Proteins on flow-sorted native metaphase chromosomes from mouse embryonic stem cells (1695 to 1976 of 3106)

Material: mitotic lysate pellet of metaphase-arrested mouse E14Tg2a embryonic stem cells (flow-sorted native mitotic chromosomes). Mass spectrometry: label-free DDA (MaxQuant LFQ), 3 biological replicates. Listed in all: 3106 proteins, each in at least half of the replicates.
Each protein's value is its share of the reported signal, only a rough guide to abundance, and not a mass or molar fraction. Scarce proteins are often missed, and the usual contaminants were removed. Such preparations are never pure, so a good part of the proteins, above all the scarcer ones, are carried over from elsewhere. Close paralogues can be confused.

Cullin-1 (Cul1): 17 ppm; Exosome complex component RRP46 (Exosc5): 17 ppm, annotated in: nucleus and nucleolus; 26S proteasome non-ATPase regulatory subunit 6 (Psmd6): 17 ppm; RAF proto-oncogene serine/threonine-protein kinase (Raf1): 17 ppm, annotated in: cytoplasm and cell membrane; Synaptosomal-associated protein 23 (Snap23): 16 ppm, annotated in: cell membrane and synapse; UDP-glucose:glycoprotein glucosyltransferase 1 (Uggt1): 16 ppm, annotated in: endoplasmic reticulum; Cell division cycle protein 16 homolog (Cdc16): 16 ppm; Tyrosine-protein kinase Yes (Yes1): 16 ppm, annotated in: cell membrane and cytoplasm; Inactive serine/threonine-protein kinase TEX14 (Tex14): 16 ppm, annotated in: cytoplasm and midbody; Glycylpeptide N-tetradecanoyltransferase 2 (Nmt2): 16 ppm, annotated in: cytoplasm and membrane; DNA-directed RNA polymerase II subunit RPB11 (Polr2j): 16 ppm, annotated in: nucleus; DNA-directed RNA polymerase, mitochondrial (Polrmt): 16 ppm, annotated in: mitochondrion; Eukaryotic translation initiation factor 1A, X-chromosomal (Eif1ax): 16 ppm, annotated in: cytoplasm; ATP-dependent 6-phosphofructokinase, platelet type (Pfkp): 16 ppm, annotated in: cytoplasm; DNA repair protein RAD51 homolog 1 (Rad51): 16 ppm, annotated in: nucleus and cytoplasm; Peptidyl-prolyl cis-trans isomerase-like 3 (Ppil3): 16 ppm; Little elongation complex subunit 1 (Ice1): 16 ppm, annotated in: nucleus and cajal body; Centrosome-associated protein ALMS1 (Alms1): 16 ppm, annotated in: cytoplasm and cytoskeleton; Fatty acid CoA ligase Acsl3 (Acsl3): 16 ppm, annotated in: mitochondrion and peroxisome; Mannose-P-dolichol utilization defect 1 protein (Mpdu1): 16 ppm, annotated in: membrane; CD2 antigen cytoplasmic tail-binding protein 2 (Cd2bp2): 16 ppm, annotated in: cytoplasm and nucleus; HAUS augmin-like complex subunit 1 (Haus1): 16 ppm, annotated in: cytoplasm and cytoskeleton; Histone acetyltransferase KAT5 (Kat5): 16 ppm, annotated in: nucleus and chromosome; Dystonin (Dst): 16 ppm, annotated in: cytoplasm and cytoskeleton; IQ motif and SEC7 domain-containing protein 1 (Iqsec1): 16 ppm, annotated in: cytoplasm and nucleus; RNA polymerase-associated protein CTR9 homolog (Ctr9): 16 ppm, annotated in: nucleus; SUN domain-containing protein 2 (Sun2): 16 ppm, annotated in: nucleus and endosome membrane; N-alpha-acetyltransferase 50 (Naa50): 16 ppm, annotated in: cytoplasm and nucleus; Aminopeptidase N (Anpep): 16 ppm, annotated in: cell membrane; Sterile alpha motif domain-containing protein 1 (Samd1): 16 ppm, annotated in: nucleus and chromosome.
Smoothelin (Smtn): 16 ppm, annotated in: cytoplasm and cytoskeleton; DNA topoisomerase 3-alpha (Top3a): 16 ppm, annotated in: mitochondrion; Bromodomain-containing protein 4 (Brd4): 16 ppm, annotated in: nucleus and chromosome; Cyclin-T2 (Ccnt2): 16 ppm, annotated in: cytoplasm and perinuclear region; Transmembrane protein 209 (Tmem209): 16 ppm, annotated in: membrane and nucleus; Protein MEMO1 (Memo1): 16 ppm; Chloride intracellular channel protein 1 (Clic1): 16 ppm, annotated in: nucleus and cytoplasm; RNA-binding protein 3 (Rbm3): 16 ppm, annotated in: nucleus and cytoplasm; SWI/SNF complex subunit SMARCC2 (Smarcc2): 16 ppm, annotated in: nucleus; Acidic leucine-rich nuclear phosphoprotein 32 family member E (Anp32e): 16 ppm, annotated in: cytoplasm and nucleus; F-box only protein 28 (Fbxo28): 16 ppm, annotated in: chromosome and centromere; Centrin-3 (Cetn3): 16 ppm, annotated in: cytoplasm and cytoskeleton; HAUS augmin-like complex subunit 3 (Haus3): 16 ppm, annotated in: cytoplasm and cytoskeleton; Kinesin-like protein KIF1B (Kif1b): 16 ppm, annotated in: cytoplasm and cytoskeleton; Transcriptional regulator protein Pur-beta (Purb): 16 ppm, annotated in: nucleus; Tyrosine-protein kinase ABL2 (Abl2): 16 ppm, annotated in: cytoplasm and cytoskeleton; Centriolin (Cntrl): 16 ppm, annotated in: cytoplasm and cytoskeleton; Serine/threonine-protein kinase RIO3 (Riok3): 16 ppm, annotated in: cytoplasm; c-Myc-binding protein (Mycbp): 16 ppm, annotated in: cytoplasm and nucleus; E3 ubiquitin-protein ligase NEDD4-like (Nedd4l): 15 ppm, annotated in: cytoplasm and Golgi; Forkhead box protein O1 (Foxo1): 15 ppm, annotated in: cytoplasm and nucleus; 3-ketoacyl-CoA thiolase A, peroxisomal (Acaa1a/Acaa1b): 15 ppm, annotated in: peroxisome; Small ribosomal subunit protein mS31 (Mrps31): 15 ppm, annotated in: mitochondrion; Acetyl-CoA carboxylase 1 (Acaca): 15 ppm, annotated in: cytoplasm and cytosol; Protein FAM98A (Fam98a): 15 ppm; GTPase NRas (Nras): 15 ppm, annotated in: cell membrane and Golgi; Dihydrolipoyl dehydrogenase, mitochondrial (Dld): 15 ppm, annotated in: mitochondrion and nucleus; Alanine--tRNA ligase, mitochondrial (Aars2): 15 ppm, annotated in: mitochondrion; Importin subunit alpha-3 (Kpna4): 15 ppm, annotated in: cytoplasm and nucleus; Serine/threonine-protein kinase TAO1 (Taok1): 15 ppm, annotated in: cytoplasm.
Ribosomal RNA processing protein 36 homolog (Rrp36): 15 ppm, annotated in: nucleus and nucleolus; Bifunctional methylenetetrahydrofolate dehydrogenase/cyclohydrolase, mitochondrial (Mthfd2): 15 ppm, annotated in: mitochondrion; PAT complex subunit CCDC47 (Ccdc47): 15 ppm, annotated in: endoplasmic reticulum and rough endoplasmic reticulum membrane; Tomoregulin-1 (Tmeff1): 15 ppm, annotated in: cell membrane; Filamin-C (Flnc): 15 ppm, annotated in: cytoplasm and membrane; WD and tetratricopeptide repeats protein 1 (Wdtc1): 15 ppm; DNA excision repair protein ERCC-6-like (Ercc6l): 15 ppm, annotated in: chromosome and centromere; ADP-ribosylation factor 5 (Arf5): 15 ppm, annotated in: Golgi and cytoplasm; Moesin (Msn): 15 ppm, annotated in: cell membrane and cytoplasm; Iron-sulfur cluster transfer protein NUBPL (Nubpl): 15 ppm, annotated in: mitochondrion; DNA mismatch repair protein Mlh1 (Mlh1): 15 ppm, annotated in: nucleus and chromosome; Ribosomal oxygenase 2 (Riox2): 15 ppm, annotated in: nucleus and nucleolus; Ribosome quality control complex subunit NEMF (Nemf): 15 ppm, annotated in: cytoplasm and cytosol; Very-long-chain (3R)-3-hydroxyacyl-CoA dehydratase 2 (Hacd2): 15 ppm, annotated in: endoplasmic reticulum; Scaffold protein ILK (Ilk): 15 ppm, annotated in: cell junction and focal adhesion; Small ribosomal subunit protein mS22 (Mrps22): 15 ppm, annotated in: mitochondrion; RNA-binding protein 4 (Rbm4): 15 ppm, annotated in: nucleus and nucleolus; Zinc finger CCCH domain-containing protein 4 (Zc3h4): 15 ppm, annotated in: chromosome; Protein CASC3 (Casc3): 15 ppm, annotated in: cytoplasm and perinuclear region; Tubulin-folding cofactor B (Tbcb): 15 ppm, annotated in: cytoplasm and cytoskeleton; Casein kinase I isoform alpha (Csnk1a1): 15 ppm, annotated in: cytoplasm and cytoskeleton; Procollagen galactosyltransferase 1 (Colgalt1): 15 ppm, annotated in: endoplasmic reticulum; Thimet oligopeptidase (Thop1): 15 ppm, annotated in: cytoplasm; Equilibrative nucleoside transporter 1 (Slc29a1): 15 ppm, annotated in: basolateral cell membrane and apical cell membrane; Proline-rich protein 12 (Prr12): 15 ppm, annotated in: nucleus and postsynaptic density; Zinc finger protein 354C (Znf354c): 15 ppm, annotated in: nucleus and cytoplasm; Amyloid beta precursor like protein 2 (Aplp2): 15 ppm, annotated in: cell membrane and nucleus; Cytoplasmic 60S subunit biogenesis factor ZNF622 (Znf622): 15 ppm, annotated in: cytoplasm and nucleus; Band 4.1-like protein 5 (Epb41l5): 15 ppm, annotated in: cytoplasm and cell junction; Cullin-2 (Cul2): 15 ppm, annotated in: nucleus.
Monocarboxylate transporter 4 (Slc16a3): 15 ppm, annotated in: cell membrane and basolateral cell membrane; Ubiquitin carboxyl-terminal hydrolase 28 (Usp28): 15 ppm, annotated in: nucleus and nucleoplasm; Cleavage and polyadenylation specificity factor subunit 3 (Cpsf3): 15 ppm, annotated in: nucleus; Lipoyl synthase, mitochondrial (Lias): 15 ppm, annotated in: mitochondrion; Centrosomal protein of 85 kDa (Cep85): 15 ppm, annotated in: cytoplasm and cytoskeleton; Actin-related protein 2/3 complex subunit 2 (Arpc2): 15 ppm, annotated in: cytoplasm and cytoskeleton; Dynactin subunit 1 (Dctn1): 15 ppm, annotated in: cytoplasm and cytoskeleton; 60S ribosomal export protein NMD3 (Nmd3): 15 ppm, annotated in: cytoplasm and nucleus; Signal recognition particle receptor subunit alpha (Srpra): 15 ppm, annotated in: endoplasmic reticulum; V-type proton ATPase subunit d 1 (Atp6v0d1): 15 ppm, annotated in: membrane and lysosome; Dual specificity mitogen-activated protein kinase kinase 1 (Map2k1): 15 ppm, annotated in: cytoplasm and cytoskeleton; Small kinetochore-associated protein (Knstrn): 15 ppm, annotated in: nucleus and chromosome; Leucine-rich repeat and calponin homology domain-containing protein 4 (Lrch4): 15 ppm, annotated in: cell membrane; Secretory carrier-associated membrane protein 3 (Scamp3): 15 ppm, annotated in: membrane; HMG box transcription factor BBX (Bbx): 15 ppm, annotated in: nucleus; ELAV-like protein 2 (Elavl2/Elavl4): 15 ppm; Methyl-CpG-binding domain protein 2 (Mbd2): 14 ppm, annotated in: nucleus and chromosome; SLAIN motif-containing protein 2 (Slain2): 14 ppm, annotated in: cytoplasm and cytoskeleton; Cell division cycle protein 27 homolog (Cdc27): 14 ppm, annotated in: nucleus and cytoplasm; CCN family member 1 (Ccn1): 14 ppm, annotated in: secreted; Myosin regulatory light polypeptide 9 (Myl9): 14 ppm, annotated in: cytoplasm and cytoskeleton; Synaptosomal-associated protein 47 (Snap47): 14 ppm, annotated in: endomembrane system and cytoplasm; MICOS complex subunit MIC13 (Micos13): 14 ppm, annotated in: mitochondrion; E3 UFM1-protein ligase 1 (Ufl1): 14 ppm, annotated in: endoplasmic reticulum and cytoplasm; Rho GTPase-activating protein 23 (Arhgap23): 14 ppm; ARL14 effector protein (Arl14ep): 14 ppm, annotated in: cytoplasm; Small ribosomal subunit protein uS9m (Mrps9): 14 ppm, annotated in: mitochondrion; Aminomethyltransferase, mitochondrial (Amt): 14 ppm, annotated in: mitochondrion; Cytochrome b-c1 complex subunit 6, mitochondrial (Uqcrh): 14 ppm, annotated in: mitochondrion; DNA polymerase delta subunit 3 (Pold3): 14 ppm, annotated in: cytoplasm and nucleus.
Phosphatidylinositol 4-kinase alpha (Pi4ka): 14 ppm, annotated in: cytoplasm and cell membrane; MRG/MORF4L-binding protein (Mrgbp): 14 ppm, annotated in: nucleus; AFG2-interacting ribosome maturation factor (Airim): 14 ppm, annotated in: nucleus and cytoplasm; Cytochrome b-c1 complex subunit 8 (Uqcrq): 14 ppm, annotated in: mitochondrion; Protein lin-7 homolog C (Lin7c/Lin7a): 14 ppm, annotated in: cell membrane and basolateral cell membrane; Protein Spindly (Spdl1): 14 ppm, annotated in: cytoplasm and cytoskeleton; DBIRD complex subunit ZNF326 (Znf326): 14 ppm, annotated in: nucleus; PDZ and LIM domain protein 5 (Pdlim5): 14 ppm, annotated in: postsynaptic density and presynapse; Leucine-rich repeat flightless-interacting protein 2 (Lrrfip2): 14 ppm; Cytochrome b5 type B (Cyb5b): 14 ppm, annotated in: mitochondrion; PHD finger-like domain-containing protein 5A (Phf5a): 14 ppm, annotated in: nucleus; Serine--tRNA ligase, cytoplasmic (Sars1): 14 ppm, annotated in: cytoplasm and nucleus; Supervillin (Svil): 14 ppm, annotated in: cell membrane and cytoplasm; Symplekin (Sympk): 14 ppm, annotated in: cytoplasm and cytoskeleton; Disks large homolog 1 (Dlg1): 14 ppm, annotated in: cell membrane and basolateral cell membrane; Exosome complex component RRP43 (Exosc8): 14 ppm, annotated in: cytoplasm and nucleus; Tyrosine--tRNA ligase, mitochondrial (Yars2): 14 ppm, annotated in: mitochondrion; Protein transport protein Sec23B (Sec23b): 14 ppm, annotated in: cytoplasmic vesicle and copii-coated vesicle membrane; Serine/threonine-protein kinase haspin (Haspin): 14 ppm, annotated in: nucleus and chromosome; Breast cancer type 2 susceptibility protein homolog (Brca2): 14 ppm, annotated in: nucleus and cytoplasm; Serine/Arginine-related protein 53 (Rsrc1): 14 ppm, annotated in: nucleus and cytoplasm; Protein FAM98B (Fam98b): 14 ppm, annotated in: nucleus and cytoplasm; Ribosome-releasing factor 2, mitochondrial (Gfm2): 14 ppm, annotated in: mitochondrion; Protein AF-10 (Mllt10): 14 ppm, annotated in: nucleus; WD repeat-containing protein 1 (Wdr1): 14 ppm, annotated in: cytoplasm and cytoskeleton; Cohesin subunit SA-2 (Stag2): 14 ppm, annotated in: nucleus and chromosome; Inositol hexakisphosphate and diphosphoinositol-pentakisphosphate kinase 2 (Ppip5k2): 14 ppm, annotated in: cytoplasm and cytosol; Protein phosphatase 1G (Ppm1g): 14 ppm, annotated in: nucleus and membrane; Transmembrane 9 superfamily member 2 (Tm9sf2): 14 ppm, annotated in: endosome membrane and Golgi; CCR4-NOT transcription complex subunit 10 (Cnot10): 14 ppm, annotated in: cytoplasm and nucleus.
Pleckstrin homology domain-containing family G member 3 (Plekhg3): 14 ppm, annotated in: cytoplasm and cytoskeleton; Inactive tyrosine-protein kinase 7 (Ptk7): 14 ppm, annotated in: membrane and cell junction; Lipolysis-stimulated lipoprotein receptor (Lsr): 14 ppm, annotated in: cell membrane and cell junction; Cytochrome c oxidase subunit 5A, mitochondrial (Cox5a): 14 ppm, annotated in: mitochondrion; F-box only protein 30 (Fbxo30): 14 ppm; Nuclear receptor coactivator 5 (Ncoa5): 13 ppm, annotated in: nucleus; Ubiquitin-conjugating enzyme E2 K (Ube2k): 13 ppm, annotated in: cytoplasm; A-kinase anchor protein 1, mitochondrial (Akap1): 13 ppm, annotated in: mitochondrion and endoplasmic reticulum; Methionine aminopeptidase 2 (Metap2): 13 ppm, annotated in: cytoplasm; Coiled-coil domain-containing protein 124 (Ccdc124): 13 ppm, annotated in: cytoplasm and cytoskeleton; Tropomyosin beta chain (Tpm2): 13 ppm, annotated in: cytoplasm and cytoskeleton; Ras-related protein Rab-2A (Rab2a/Rab2b): 13 ppm, annotated in: endoplasmic reticulum and melanosome; Pachytene checkpoint protein 2 homolog (Trip13): 13 ppm; U6 snRNA-associated Sm-like protein LSm8 (Lsm8): 13 ppm, annotated in: nucleus; Cullin-3 (Cul3): 13 ppm, annotated in: nucleus and Golgi; Sarcolemmal membrane-associated protein (Slmap): 13 ppm, annotated in: cell membrane and sarcolemma; DNA polymerase alpha catalytic subunit (Pola1): 13 ppm, annotated in: nucleus and cytoplasm; Probable E3 ubiquitin-protein ligase HERC4 (Herc4): 13 ppm, annotated in: cytoplasm and cytosol; Reticulon-4 (Rtn4): 13 ppm, annotated in: endoplasmic reticulum and cell membrane; SH3 domain-binding glutamic acid-rich-like protein 3 (Sh3bgrl3): 13 ppm, annotated in: cytoplasm and cytosol; Ras-related protein Rab-5C (Rab5c): 13 ppm, annotated in: cell membrane and early endosome membrane; Malate dehydrogenase, mitochondrial (Mdh2): 13 ppm, annotated in: mitochondrion; Cytochrome c oxidase subunit 5B, mitochondrial (Cox5b): 13 ppm, annotated in: mitochondrion; Heterogeneous nuclear ribonucleoprotein L-like (Hnrnpll): 13 ppm; AP-1 complex subunit mu-1 (Ap1m1): 13 ppm, annotated in: Golgi and cytoplasmic vesicle; BOS complex subunit NCLN (Ncln): 13 ppm, annotated in: endoplasmic reticulum; General transcription factor IIE subunit 1 (Gtf2e1): 13 ppm, annotated in: nucleus; Polyribonucleotide nucleotidyltransferase 1, mitochondrial (Pnpt1): 13 ppm, annotated in: cytoplasm and mitochondrion; Epithelial cell adhesion molecule (Epcam): 13 ppm, annotated in: lateral cell membrane and cell junction; Protein LSM14 homolog B (Lsm14b): 13 ppm, annotated in: cytoplasm and cytoplasmic ribonucleoprotein granule.
Signal recognition particle 14 kDa protein (Srp14): 13 ppm, annotated in: cytoplasm; AP-1 complex subunit gamma-1 (Ap1g1): 13 ppm, annotated in: Golgi and cytoplasmic vesicle; KH domain-containing RNA-binding protein QKI (Qki): 13 ppm, annotated in: cytoplasm and nucleus; 26S proteasome non-ATPase regulatory subunit 4 (Psmd4): 13 ppm; Spermidine synthase (Srm): 13 ppm; NADH dehydrogenase [ubiquinone] 1 alpha subcomplex subunit 8 (Ndufa8): 13 ppm, annotated in: mitochondrion; Centromere protein N (Cenpn): 13 ppm, annotated in: nucleus and chromosome; Protein Dr1 (Dr1): 13 ppm, annotated in: nucleus; Septin-7 (Septin7): 13 ppm, annotated in: cytoplasm and chromosome; Zinc finger protein 185 (Znf185): 13 ppm, annotated in: cytoplasm and cytoskeleton; Unconventional myosin-XIX (Myo19): 13 ppm, annotated in: mitochondrion and cytoplasm; Cytospin-A (Specc1l): 13 ppm, annotated in: cytoplasm and cytoskeleton; Zinc finger protein 593 (Znf593): 13 ppm, annotated in: nucleus and nucleolus; Ubiquitin-conjugating enzyme E2 S (Ube2s): 13 ppm; G protein-coupled receptor kinase 6 (Grk6): 13 ppm, annotated in: membrane; Endoplasmic reticulum resident protein 29 (Erp29): 13 ppm, annotated in: endoplasmic reticulum and melanosome; Liprin-beta-1 (Ppfibp1): 13 ppm, annotated in: cytoplasm and cell cortex; 1-acyl-sn-glycerol-3-phosphate acyltransferase delta (Agpat4): 13 ppm, annotated in: endoplasmic reticulum; YTH domain-containing family protein 3 (Ythdf3): 13 ppm, annotated in: cytoplasm and cytosol; REST corepressor 1 (Rcor1/Rcor3): 13 ppm, annotated in: nucleus; Tetratricopeptide repeat protein 27 (Ttc27): 13 ppm; Vesicle transport protein USE1 (Use1): 13 ppm, annotated in: endoplasmic reticulum; Eukaryotic translation initiation factor 2D (Eif2d): 13 ppm, annotated in: cytoplasm; FAS-associated factor 1 (Faf1): 13 ppm, annotated in: nucleus; Transmembrane 9 superfamily member 3 (Tm9sf3): 13 ppm, annotated in: membrane; E3 ubiquitin-protein ligase HECTD1 (Hectd1): 13 ppm; Zinc finger protein 280D (Znf280d): 13 ppm, annotated in: nucleus; Procollagen-lysine,2-oxoglutarate 5-dioxygenase 1 (Plod1): 13 ppm, annotated in: rough endoplasmic reticulum membrane; Developmentally-regulated GTP-binding protein 2 (Drg2): 13 ppm, annotated in: nucleus and cytoplasm; Ras-related protein Rab-1B (Rab1b): 13 ppm, annotated in: cytoplasm and membrane.
Eukaryotic translation initiation factor 3 subunit M (Eif3m): 13 ppm, annotated in: cytoplasm; TBC1 domain family member 31 (Tbc1d31): 13 ppm, annotated in: cytoplasm and cytoskeleton; RNA-binding protein 7 (Rbm7): 13 ppm, annotated in: nucleus and nucleoplasm; Dynein axonemal assembly factor 5 (Dnaaf5): 13 ppm, annotated in: cytoplasm and cytoplasmic granule; Actin-related protein 2/3 complex subunit 4 (Arpc4): 12 ppm, annotated in: cytoplasm and cytoskeleton; Serine/threonine-protein kinase OSR1 (Oxsr1): 12 ppm, annotated in: cytoplasm; Inosine triphosphate pyrophosphatase (Itpa): 12 ppm, annotated in: cytoplasm; Lysine-specific demethylase 3B (Kdm3b): 12 ppm, annotated in: nucleus; Spermatid perinuclear RNA-binding protein (Strbp): 12 ppm, annotated in: cytoplasm and cytoskeleton; Transformer-2 protein homolog alpha (Tra2a): 12 ppm, annotated in: nucleus; Aldo-keto reductase family 1 member B1 (Akr1b1): 12 ppm, annotated in: cytoplasm; Embigin (Emb): 12 ppm, annotated in: cell membrane and synapse; Pre-mRNA-splicing factor ISY1 homolog (Isy1): 12 ppm, annotated in: nucleus; Chromosome transmission fidelity protein 18 homolog (Chtf18): 12 ppm, annotated in: nucleus; Eukaryotic translation initiation factor 1 (Eif1/Eif1b): 12 ppm, annotated in: cytoplasm; FAS-associated factor 2 (Faf2): 12 ppm, annotated in: cytoplasm and lipid droplet; CLK4-associating serine/arginine rich protein (Clasrp): 12 ppm, annotated in: nucleus and nucleoplasm; Ras-related C3 botulinum toxin substrate 1 (Rac1/Rac2/Rac3): 12 ppm, annotated in: cell membrane and melanosome; Endophilin-A2 (Sh3gl1): 12 ppm, annotated in: cytoplasm and early endosome membrane; Cleavage and polyadenylation specificity factor subunit 6 (Cpsf6): 12 ppm, annotated in: nucleus and nucleoplasm; Delta(24)-sterol reductase (Dhcr24): 12 ppm, annotated in: endoplasmic reticulum and Golgi; V-type proton ATPase subunit C 1 (Atp6v1c1): 12 ppm, annotated in: cytoplasmic vesicle and secretory vesicle; Uveal autoantigen with coiled-coil domains and ankyrin repeats (Uaca): 12 ppm, annotated in: nucleus and cytoplasm; Sorting nexin-3 (Snx3): 12 ppm, annotated in: early endosome and cytoplasmic vesicle; Protein transport protein Sec31A (Sec31a): 12 ppm, annotated in: cytoplasm and cytoplasmic vesicle; WD repeat-containing protein 82 (Wdr82): 12 ppm, annotated in: nucleus and chromosome; F-box only protein 11 (Fbxo11): 12 ppm, annotated in: nucleus and chromosome; YEATS domain-containing protein 4 (Yeats4): 12 ppm, annotated in: nucleus; Coiled-coil domain-containing protein 77 (Ccdc77): 12 ppm; Translation initiation factor eIF2B subunit beta (Eif2b2): 12 ppm, annotated in: cytoplasm and cytosol.
Zinc finger MYND domain-containing protein 11 (Zmynd11): 12 ppm, annotated in: nucleus and chromosome; Caveolae-associated protein 1 (Cavin1): 12 ppm, annotated in: membrane and caveola; Sphingolipid delta(4)-desaturase DES1 (Degs1): 12 ppm, annotated in: mitochondrion and endoplasmic reticulum; Rootletin (Crocc): 12 ppm, annotated in: cytoplasm and cytoskeleton; Pyridoxal-dependent decarboxylase domain-containing protein 1 (Pdxdc1): 12 ppm; G-protein coupled receptor-associated sorting protein 2 (Gprasp2): 12 ppm; Poly(A) RNA polymerase, mitochondrial (Mtpap): 12 ppm, annotated in: cytoplasm and mitochondrion; SIN3-HDAC complex-associated factor (Sinhcaf): 12 ppm, annotated in: nucleus; Transcription factor Dp-1 (Tfdp1): 12 ppm, annotated in: nucleus and cytoplasm; Microtubule-associated protein 1A (Map1a): 12 ppm, annotated in: cytoplasm and cytoskeleton; Protein WWC2 (Wwc2): 12 ppm, annotated in: cytoplasm and cytosol; CDKN2A-interacting protein (Cdkn2aip): 12 ppm, annotated in: nucleus and nucleoplasm; Rab11 family-interacting protein 1 (Rab11fip1): 12 ppm, annotated in: recycling endosome and cytoplasmic vesicle; Notchless protein homolog 1 (Nle1): 12 ppm, annotated in: nucleus and nucleolus; Threonylcarbamoyladenosine tRNA methylthiotransferase (Cdkal1): 12 ppm, annotated in: endoplasmic reticulum; Mitochondrial import receptor subunit TOM40 homolog (Tomm40): 12 ppm, annotated in: mitochondrion; Nuclear cap-binding protein subunit 1 (Ncbp1): 12 ppm, annotated in: nucleus and cytoplasm; Protein FAM83D (Fam83d): 12 ppm, annotated in: cytoplasm and cytoskeleton; Nucleoporin SEH1 (Seh1l): 12 ppm, annotated in: chromosome and centromere; Histidine ammonia-lyase (Hal): 12 ppm; Guanylate kinase (Guk1): 12 ppm, annotated in: photoreceptor inner segment and cytoplasm; Proteasome subunit beta type-7 (Psmb7): 12 ppm, annotated in: cytoplasm and nucleus; Signal transducer and activator of transcription 3 (Stat3): 12 ppm, annotated in: cytoplasm and nucleus; Unconventional prefoldin RPB5 interactor (Uri1): 12 ppm, annotated in: nucleus and cytoplasm; Transaldolase (Taldo1): 12 ppm, annotated in: nucleus and cytoplasm; Exosome complex component RRP40 (Exosc3): 12 ppm, annotated in: cytoplasm and nucleus; THO complex subunit 1 (Thoc1): 12 ppm, annotated in: nucleus and nucleoplasm; Dr1-associated corepressor (Drap1): 12 ppm, annotated in: nucleus; ATPase MORC2A (Morc2a): 12 ppm, annotated in: nucleus and cytoplasm; tRNA (guanine(26)-N(2))-dimethyltransferase (Trmt1): 12 ppm, annotated in: mitochondrion and nucleus.
V-type proton ATPase catalytic subunit A (Atp6v1a): 12 ppm, annotated in: cytoplasm and cytosol; Cytoplasmic dynein 1 light intermediate chain 1 (Dync1li1): 12 ppm, annotated in: cytoplasm and chromosome; Mitochondrial import inner membrane translocase subunit TIM44 (Timm44): 12 ppm, annotated in: mitochondrion; Mitotic-spindle organizing protein 1 (Mzt1): 12 ppm, annotated in: cytoplasm and cytoskeleton; RNA N(6)-adenosine-methyltransferase METTL16 (Mettl16): 12 ppm, annotated in: nucleus and cytoplasm; Leucine-rich repeat and calponin homology domain-containing protein 1 (Lrch1): 12 ppm, annotated in: cytoplasm; Histone-lysine N-methyltransferase SETDB1 (Setdb1): 12 ppm, annotated in: nucleus and chromosome; Serine/threonine-protein kinase mTOR (Mtor): 12 ppm, annotated in: lysosome and endoplasmic reticulum; E3 ubiquitin-protein ligase RNF169 (Rnf169): 12 ppm, annotated in: chromosome and nucleus; IgE-binding protein (Iap): 12 ppm; cAMP-dependent protein kinase type I-alpha regulatory subunit (Prkar1a): 12 ppm, annotated in: cell membrane; BUD13 homolog (Bud13): 12 ppm, annotated in: nucleus.